== At5g25270 (Ubiquitin-like superfamily protein), Arabidopsis thaliana ==

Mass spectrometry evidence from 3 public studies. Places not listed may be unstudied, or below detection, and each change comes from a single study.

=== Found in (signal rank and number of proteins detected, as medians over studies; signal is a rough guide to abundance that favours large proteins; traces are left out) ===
whole plant; #4400 of 10000 (1 study)
seedling; #3400 of 5800 (1 study)

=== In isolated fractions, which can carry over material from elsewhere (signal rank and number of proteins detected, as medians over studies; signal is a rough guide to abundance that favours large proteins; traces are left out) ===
cell suspension culture, soluble fraction; #1800 of 6000 (1 study)